Pseudomonas putida Acetyltransferase, GNAT family (PP_2891) [Q88IV8]

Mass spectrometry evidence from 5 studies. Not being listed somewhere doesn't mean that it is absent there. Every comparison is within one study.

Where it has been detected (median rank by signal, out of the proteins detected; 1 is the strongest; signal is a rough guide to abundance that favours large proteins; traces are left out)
cultured cells [rank 1500 of 2600 (3 studies, 1200 to 1800)]

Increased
acetate vs glucose as carbon source — Pseudomonas putida KT2440 wild-type strain cultures — quantified only in WT acetate (n=3)
48 h vs 8 h in deepwell plates — Pseudomonas putida KT2440 engineered strain 2595 — 2.9× (n=3)
0.2 mM NaF vs no NaF in crcB deletion — Pseudomonas putida KT2440 cells in early exponential growth — 1.9× (n=3)
0.5 uM PQQ vs DMSO, start-phase culture — Pseudomonas putida KT2440 cells — 1.5× (n=4)